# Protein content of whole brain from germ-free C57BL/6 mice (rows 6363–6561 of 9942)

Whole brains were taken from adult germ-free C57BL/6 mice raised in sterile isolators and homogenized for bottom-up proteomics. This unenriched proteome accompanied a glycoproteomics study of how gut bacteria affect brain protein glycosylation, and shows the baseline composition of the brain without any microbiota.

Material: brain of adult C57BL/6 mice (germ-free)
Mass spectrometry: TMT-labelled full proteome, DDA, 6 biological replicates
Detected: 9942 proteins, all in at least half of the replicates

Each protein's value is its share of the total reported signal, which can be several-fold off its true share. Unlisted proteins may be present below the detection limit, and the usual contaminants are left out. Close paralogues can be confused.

Man1b1 (Endoplasmic reticulum mannosyl-oligosaccharide 1,2-alpha-mannosidase) [A2AJ15]: 8.5 ppm; Sdhd (Succinate dehydrogenase [ubiquinone] cytochrome b small subunit, mitochondrial) [Q9CXV1]: 8.5 ppm; Tgfb1i1 (Transforming growth factor beta-1-induced transcript 1 protein) [Q62219]: 8.5 ppm; Arl2bp (ADP-ribosylation factor-like protein 2-binding protein) [Q9D385]: 8.5 ppm; Gls2 (Glutaminase liver isoform, mitochondrial) [Q571F8]: 8.5 ppm; Krr1 (KRR1 small subunit processome component homolog) [Q8BGA5]: 8.5 ppm; Myorg (Myogenesis-regulating glycosidase) [Q69ZQ1]: 8.5 ppm; Vmp1 (Vacuole membrane protein 1) [Q99KU0]: 8.5 ppm; Cbll1 (E3 ubiquitin-protein ligase Hakai) [Q9JIY2]: 8.5 ppm; Klhl26 (Kelch-like protein 26) [Q8BGY4]: 8.5 ppm; Timm17a (Mitochondrial import inner membrane translocase subunit Tim17-A) [Q9Z0V8]: 8.5 ppm; Mtmr10 (Myotubularin-related protein 10) [Q7TPM9]: 8.5 ppm; Washc3 (WASH complex subunit 3) [Q9CR27]: 8.5 ppm; Dnmt3a (DNA (cytosine-5)-methyltransferase 3A) [O88508]: 8.5 ppm; Phospho2 (Pyridoxal phosphate phosphatase PHOSPHO2) [Q9D9M5]: 8.5 ppm; Apoh (Beta-2-glycoprotein 1) [Q01339]: 8.5 ppm; Kcnj16 (Inward rectifier potassium channel 16) [Q9Z307]: 8.5 ppm; Acvr1b (Activin receptor type-1B) [Q61271]: 8.5 ppm; Lrch3 (DISP complex protein LRCH3) [Q8BVU0]: 8.5 ppm; Dcp1b (mRNA-decapping enzyme 1B) [Q3U564]: 8.5 ppm; Acss3 (Acyl-CoA synthetase short-chain family member 3, mitochondrial) [Q14DH7]: 8.5 ppm; Qsox2 (Sulfhydryl oxidase 2) [Q3TMX7]: 8.4 ppm; Nectin2 (Nectin-2) [P32507]: 8.4 ppm; Dennd6b (Protein DENND6B) [Q9D9V7]: 8.4 ppm; Stxbp2 (Syntaxin-binding protein 2) [Q64324]: 8.4 ppm; Snx29 (Sorting nexin-29) [Q9D3S3]: 8.4 ppm; Pdlim2 (PDZ and LIM domain protein 2) [Q8R1G6]: 8.4 ppm; Tpcn1 (Two pore calcium channel protein 1) [Q9EQJ0]: 8.4 ppm; Elovl4 (Very long chain fatty acid elongase 4) [Q9EQC4]: 8.4 ppm; Ptbp3 (Polypyrimidine tract-binding protein 3) [Q8BHD7]: 8.4 ppm.
Ifi47 (GTP-binding protein) [Q61635]: 8.4 ppm; Znf800 (Zinc finger protein 800) [Q0VEE6]: 8.4 ppm; Btbd9 (BTB/POZ domain-containing protein 9) [Q8C726]: 8.4 ppm; Slc13a5 (Na(+)/citrate cotransporter) [Q67BT3]: 8.4 ppm; Radil (Ras-associating and dilute domain-containing protein) [Q69Z89]: 8.4 ppm; Cog8 (Conserved oligomeric Golgi complex subunit 8) [Q9JJA2]: 8.4 ppm; Rnf13 (E3 ubiquitin-protein ligase RNF13) [O54965]: 8.4 ppm; Ankrd52 (Serine/threonine-protein phosphatase 6 regulatory ankyrin repeat subunit C) [Q8BTI7]: 8.4 ppm; Dbr1 (Lariat debranching enzyme) [Q923B1]: 8.3 ppm; Igfbp6 (Insulin-like growth factor-binding protein 6) [P47880]: 8.3 ppm; Dhx35 (RNA helicase) [A2ACQ1]: 8.3 ppm; Rbm42 (RNA-binding protein 42) [Q91V81]: 8.3 ppm; Nudt16l1 (Tudor-interacting repair regulator protein) [Q8VHN8]: 8.3 ppm; Kdm6a (Lysine-specific demethylase 6A) [O70546]: 8.3 ppm; Tab3 (TGF-beta-activated kinase 1 and MAP3K7-binding protein 3) [Q571K4]: 8.3 ppm; Tmtc4 (Protein O-mannosyl-transferase TMTC4) [Q8BG19]: 8.3 ppm; Senp6 (Sentrin-specific protease 6) [Q6P7W0]: 8.3 ppm; Psmb10 (Proteasome subunit beta type-10) [O35955]: 8.3 ppm; Armc9 (LisH domain-containing protein ARMC9) [Q9D2I5]: 8.3 ppm; Eepd1 (Endonuclease/exonuclease/phosphatase family domain-containing protein 1) [Q3TGW2]: 8.3 ppm; Dennd6a (Protein DENND6A) [Q8BH65]: 8.3 ppm; Polr2e (DNA-directed RNA polymerases I, II, and III subunit RPABC1) [Q80UW8]: 8.3 ppm; Fbxw11 (F-box/WD repeat-containing protein 11) [Q5SRY7]: 8.3 ppm; Pcdhga12 (Protocadherin gamma A12) [Q91XY7]: 8.3 ppm; Dpy30 (Protein dpy-30 homolog) [Q99LT0]: 8.3 ppm; Bbs1 (BBSome complex member BBS1) [Q3V3N7]: 8.3 ppm; Stmn2 (Stathmin-2) [P55821]: 8.3 ppm; Smyd2 (N-lysine methyltransferase SMYD2) [Q8R5A0]: 8.3 ppm; Mid2 (Probable E3 ubiquitin-protein ligase MID2) [Q9QUS6]: 8.3 ppm; Mthfs (5-formyltetrahydrofolate cyclo-ligase) [Q9D110]: 8.3 ppm.
Casd1 (N-acetylneuraminate (7)9-O-acetyltransferase) [Q7TN73]: 8.3 ppm; Akap13 (A-kinase anchor protein 13) [E9Q394]: 8.3 ppm; Bag4 (BAG family molecular chaperone regulator 4) [Q8CI61]: 8.3 ppm; Slitrk3 (SLIT and NTRK-like protein 3) [Q810B9]: 8.2 ppm; Slc22a6 (Solute carrier family 22 member 6) [Q8VC69]: 8.2 ppm; Dph1 (2-(3-amino-3-carboxypropyl)histidine synthase subunit 1) [Q5NCQ5]: 8.2 ppm; Epb41l4b (Band 4.1-like protein 4B) [Q9JMC8]: 8.2 ppm; Gemin4 (Gem (Nuclear organelle) associated protein 4) [Q6P6L6]: 8.2 ppm; Eeig1 (Early estrogen-induced gene 1 protein) [Q78T81]: 8.2 ppm; Cacul1 (CDK2-associated and cullin domain-containing protein 1) [Q8R0X2]: 8.2 ppm; Aqp1 (Aquaporin-1) [Q02013]: 8.2 ppm; Noa1 (Nitric oxide-associated protein 1) [Q9JJG9]: 8.2 ppm; Smug1 (Single-strand selective monofunctional uracil DNA glycosylase) [Q6P5C5]: 8.2 ppm; Ankrd34c (Ankyrin repeat domain-containing protein 34C) [Q8BLB8]: 8.2 ppm; Tm9sf1 (Transmembrane 9 superfamily member 1) [Q9DBU0]: 8.2 ppm; Meak7 (MTOR-associated protein MEAK7) [Q8K0P3]: 8.2 ppm; Slc25a21 (Mitochondrial 2-oxodicarboxylate carrier) [Q8BZ09]: 8.2 ppm; Rspry1 (RING finger and SPRY domain-containing protein 1) [Q8BVR6]: 8.2 ppm; Lage3 (EKC/KEOPS complex subunit Lage3) [Q9CR70]: 8.1 ppm; Zfpl1 (Zinc finger protein-like 1) [Q9DB43]: 8.1 ppm; Gpat4 (Glycerol-3-phosphate acyltransferase 4) [Q8K2C8]: 8.1 ppm; Abhd17b (Alpha/beta hydrolase domain-containing protein 17B) [Q7M759]: 8.1 ppm; Smarcd3 (SWI/SNF-related matrix-associated actin-dependent regulator of chromatin subfamily D member 3) [Q6P9Z1]: 8.1 ppm; Gla (Alpha-galactosidase A) [P51569]: 8.1 ppm; Kctd17 (Potassium channel tetramerisation domain-containing 17) [E0CYQ0]: 8.1 ppm; Derpc (Decreased expression in renal and prostate cancer protein) [P0CG14]: 8.1 ppm; Fdft1 (Squalene synthase) [P53798]: 8.1 ppm; Med8 (Mediator of RNA polymerase II transcription subunit 8) [Q9D7W5]: 8.1 ppm; Cpne8 (Copine-8) [Q9DC53]: 8.1 ppm; Obi1 (ORC ubiquitin ligase 1) [Q8K2Y0]: 8.1 ppm.
Esf1 (ESF1 homolog) [Q3V1V3]: 8.1 ppm; Wdr12 (Ribosome biogenesis protein WDR12) [Q9JJA4]: 8.1 ppm; Flrt1 (Leucine-rich repeat transmembrane protein FLRT1) [Q6RKD8]: 8.1 ppm; Slc25a35 (Solute carrier family 25 member 35) [Q5SWT3]: 8.1 ppm; Kif16b (Kinesin-like protein KIF16B) [B1AVY7]: 8.1 ppm; Lsg1 (Large subunit GTPase 1 homolog) [Q3UM18]: 8.1 ppm; Ubxn8 (UBX domain-containing protein 8) [Q9QZ49]: 8.1 ppm; Mrpl14 (Large ribosomal subunit protein uL14m) [Q9D1I6]: 8.1 ppm; Trim67 (Tripartite motif-containing protein 67) [Q505D9]: 8.1 ppm; Usp33 (Ubiquitin carboxyl-terminal hydrolase 33) [Q8R5K2]: 8.1 ppm; Pigg (GPI ethanolamine phosphate transferase 2) [D3Z3Y1]: 8.1 ppm; Cnot4 (CCR4-NOT transcription complex subunit 4) [Q8BT14]: 8.1 ppm; Lrrc20 (Leucine-rich repeat-containing protein 20) [Q8CI70]: 8.1 ppm; Ppp1r3g (Protein phosphatase 1 regulatory subunit 3G) [Q9CW07]: 8.1 ppm; Wipf1 (WAS/WASL-interacting protein family member 1) [Q8K1I7]: 8.1 ppm; Pum3 (Pumilio homolog 3) [Q8BKS9]: 8.1 ppm; Unc5d (Netrin receptor UNC5D) [Q8K1S2]: 8.1 ppm; Morc3 (MORC family CW-type zinc finger protein 3) [F7BJB9]: 8 ppm; Cebpzos (Protein CEBPZOS) [Q8BTE5]: 8 ppm; Shc2 (SHC-transforming protein 2) [Q8BMC3]: 8 ppm; Usp48 (Ubiquitin carboxyl-terminal hydrolase 48) [Q3V0C5]: 8 ppm; Mab21l1 (Putative nucleotidyltransferase MAB21L1) [O70299]: 8 ppm; Ankrd13c (Ankyrin repeat domain-containing protein 13C) [Q3UX43]: 8 ppm; Sema4g (Semaphorin-4G) [Q9WUH7]: 8 ppm; Usp45 (Ubiquitin carboxyl-terminal hydrolase 45) [Q8K387]: 8 ppm; Polg (DNA polymerase subunit gamma-1) [P54099]: 8 ppm; Aox1 (Aldehyde oxidase 1) [O54754]: 8 ppm; B4gat1 (Beta-1,4-glucuronyltransferase 1) [Q8BWP8]: 8 ppm; Plek (Pleckstrin) [Q9JHK5]: 8 ppm; Ppp1r11 (E3 ubiquitin-protein ligase PPP1R11) [Q8K1L5]: 8 ppm.
Dlc1 (Rho GTPase-activating protein 7) [Q9R0Z9]: 8 ppm; Custos (Protein CUSTOS) [Q3UY34]: 8 ppm; Nos3 (Nitric oxide synthase 3) [P70313]: 8 ppm; Srsf9 (Serine/arginine-rich splicing factor 9) [Q9D0B0]: 8 ppm; Coq4 (Ubiquinone biosynthesis protein COQ4 homolog, mitochondrial) [Q8BGB8]: 8 ppm; Tspan3 (Tetraspanin-3) [Q9QY33]: 8 ppm; Lpcat3 (Lysophospholipid acyltransferase 5) [Q91V01]: 8 ppm; Oxld1 (Oxidoreductase-like domain-containing protein 1) [Q9CR10]: 7.9 ppm; Cul7 (Cullin-7) [Q8VE73]: 7.9 ppm; Tk2 (Thymidine kinase 2, mitochondrial) [Q9R088]: 7.9 ppm; Ntaq1 (Protein N-terminal glutamine amidohydrolase) [Q80WB5]: 7.9 ppm; Wdcp (WD repeat and coiled-coil-containing protein) [Q6NV72]: 7.9 ppm; Ift27 (Intraflagellar transport protein 27 homolog) [Q9D0P8]: 7.9 ppm; Tmem240 (Transmembrane protein 240) [B2RWJ3]: 7.9 ppm; Znf667 (Zinc finger protein 667) [Q2TL60]: 7.9 ppm; Pxdn (Peroxidasin homolog) [Q3UQ28]: 7.9 ppm; Sema4f (Semaphorin-4F) [Q9Z123]: 7.9 ppm; Q922M7 (Ashwin): 7.9 ppm; Xiap (E3 ubiquitin-protein ligase XIAP) [Q60989]: 7.9 ppm; Mrpl32 (Large ribosomal subunit protein bL32m) [Q9DCI9]: 7.9 ppm; Pusl1 (tRNA pseudouridine synthase-like 1) [A2ADA5]: 7.9 ppm; P4htm (Transmembrane prolyl 4-hydroxylase) [Q8BG58]: 7.9 ppm; Fars2 (Phenylalanine--tRNA ligase, mitochondrial) [Q99M01]: 7.9 ppm; Desi1 (Desumoylating isopeptidase 1) [Q9CQT7]: 7.9 ppm; Cwc22 (Pre-mRNA-splicing factor CWC22 homolog) [Q8C5N3]: 7.9 ppm; Hgh1 (Protein HGH1 homolog) [Q8C3I8]: 7.9 ppm; Appbp2 (Amyloid protein-binding protein 2) [Q9DAX9]: 7.9 ppm; Abcc5 (ATP-binding cassette sub-family C member 5) [Q9R1X5]: 7.9 ppm; Kbtbd7 (Kelch repeat and BTB (POZ) domain-containing 7) [G5E8C2]: 7.9 ppm; Khk (Ketohexokinase) [P97328]: 7.9 ppm.
Npdc1 (Neural proliferation differentiation and control protein 1) [Q64322]: 7.9 ppm; Trip10 (Cdc42-interacting protein 4) [Q8CJ53]: 7.8 ppm; Pdlim3 (PDZ and LIM domain protein 3) [O70209]: 7.8 ppm; Gid8 (Glucose-induced degradation protein 8 homolog) [Q9D7M1]: 7.8 ppm; Tbc1d25 (TBC1 domain family member 25) [A1A5B6]: 7.8 ppm; Otof (Otoferlin) [Q9ESF1]: 7.8 ppm; Rb1 (Retinoblastoma-associated protein) [P13405]: 7.8 ppm; Pdcl (Phosducin-like protein) [Q9DBX2]: 7.8 ppm; Insyn2a (Inhibitory synaptic factor 2A) [Q3USH1]: 7.8 ppm; Oxt (Oxytocin-neurophysin 1) [P35454]: 7.8 ppm; Limd1 (LIM domain-containing protein 1) [Q9QXD8]: 7.8 ppm; Tha1 (L-threonine aldolase) [Q6XPS7]: 7.8 ppm; Rabac1 (Prenylated Rab acceptor protein 1) [Q9Z0S9]: 7.8 ppm; Notch1 (Neurogenic locus notch homolog protein 1) [Q01705]: 7.8 ppm; Mospd2 (Motile sperm domain-containing protein 2) [Q9CWP6]: 7.8 ppm; Trpc3 (Short transient receptor potential channel 3) [Q9QZC1]: 7.8 ppm; Fbxl17 (F-box/LRR-repeat protein 17) [Q9QZN1]: 7.8 ppm; Capn15 (Calpain-15) [Q9JLG8]: 7.8 ppm; Vcpkmt (Protein N-lysine methyltransferase METTL21D) [Q8C436]: 7.8 ppm; Smdt1 (Essential MCU regulator, mitochondrial) [Q9DB10]: 7.8 ppm; Cers4 (Ceramide synthase 4) [Q9D6J1]: 7.8 ppm; Leo1 (RNA polymerase-associated protein LEO1) [Q5XJE5]: 7.8 ppm; Ccnyl1 (Cyclin-Y-like protein 1) [D3YUJ3]: 7.8 ppm; Chpf2 (Hexosyltransferase) [Q3UU43]: 7.8 ppm; Fhod3 (FH1/FH2 domain-containing protein 3) [Q76LL6]: 7.8 ppm; Rapgef5 (Rap guanine nucleotide exchange factor 5) [Q8C0Q9]: 7.8 ppm; Cdr2l (Cerebellar degeneration-related protein 2-like) [A2A6T1]: 7.8 ppm; Abhd17a (Alpha/beta hydrolase domain-containing protein 17A) [Q99JW1]: 7.8 ppm; Bet1 (BET1 homolog) [O35623]: 7.8 ppm; Frmpd1 (FERM and PDZ domain-containing protein 1) [A2AKB4]: 7.8 ppm.
Rc3h1 (Roquin-1) [Q4VGL6]: 7.8 ppm; Rbms3 (RNA-binding motif, single-stranded-interacting protein 3) [Q8BWL5]: 7.8 ppm; Lingo3 (Leucine-rich repeat and immunoglobulin-like domain-containing nogo receptor-interacting protein 3) [Q6GQU6]: 7.7 ppm; Arl15 (ADP-ribosylation factor-like protein 15) [Q8BGR6]: 7.7 ppm; Echdc3 (Enoyl-CoA hydratase domain-containing protein 3, mitochondrial) [Q9D7J9]: 7.7 ppm; Ftsj3 (pre-rRNA 2'-O-ribose RNA methyltransferase FTSJ3) [Q9DBE9]: 7.7 ppm; Lss (Lanosterol synthase) [Q8BLN5]: 7.7 ppm; Kcnh3 (Voltage-gated inwardly rectifying potassium channel KCNH3) [Q9WVJ0]: 7.7 ppm; Lrrc75a (Leucine-rich repeat-containing protein 75A) [Q7TSF4]: 7.7 ppm; Hmbox1 (Homeobox-containing protein 1) [Q8BJA3]: 7.7 ppm; Shpk (Sedoheptulokinase) [Q9D5J6]: 7.7 ppm; Crabp2 (Cellular retinoic acid-binding protein 2) [P22935]: 7.7 ppm; Ulk2 (Serine/threonine-protein kinase ULK2) [Q9QY01]: 7.7 ppm; Rabl2 (Rab-like protein 2A) [E9Q9D5]: 7.7 ppm; Acad12 (Acyl-Coenzyme A dehydrogenase family, member 12) [D3Z7X0]: 7.7 ppm; Slc5a7 (High affinity choline transporter 1) [Q8BGY9]: 7.7 ppm; Ptp4a3 (Protein tyrosine phosphatase type IVA 3) [Q9D658]: 7.7 ppm; Sowaha (Ankyrin repeat domain-containing protein SOWAHA) [Q8BLS7]: 7.7 ppm; Magee1 (Melanoma-associated antigen E1) [Q6PCZ4]: 7.7 ppm.